== Schizosaccharomyces pombe qcr9 (Cytochrome b-c1 complex subunit 9) ==

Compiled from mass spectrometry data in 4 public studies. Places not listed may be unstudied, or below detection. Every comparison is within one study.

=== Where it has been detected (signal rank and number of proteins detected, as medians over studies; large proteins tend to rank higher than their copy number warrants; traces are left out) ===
cultured cells [no. 1100 of 2400 (3 studies, 740 to 1400)]

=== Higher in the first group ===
phosphate-free medium for 4 h vs before starvation — Schizosaccharomyces pombe whole-cell lysates — 1.3-fold
phosphate-free medium for 8 h vs before starvation — Schizosaccharomyces pombe whole-cell lysates — 1.7-fold
phosphate-free medium for 12 h vs before starvation — Schizosaccharomyces pombe whole-cell lysates — 1.8-fold
phosphate-free medium for 24 h vs before starvation — Schizosaccharomyces pombe whole-cell lysates — 2.5-fold